Bifunctional protein Rv2228c (Rv2228c) in Mycobacterium tuberculosis

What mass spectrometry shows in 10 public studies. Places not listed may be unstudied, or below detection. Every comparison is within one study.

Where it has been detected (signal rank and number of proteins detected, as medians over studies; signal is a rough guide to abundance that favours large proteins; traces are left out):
cultured cells: #1100 of 2300 (8 studies, middle half 930 to 1400)

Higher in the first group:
Mycobacterium tuberculosis H37Rv cultures in Sauton's medium; zinc-limited vs zinc-replete medium: 8.3× (n=3)

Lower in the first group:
culture filtrate of Mycobacterium tuberculosis clinical isolate S169 cultures; acid stress pH 4.5 vs pH 6.5: quantified only in pH 6.5 (n=3)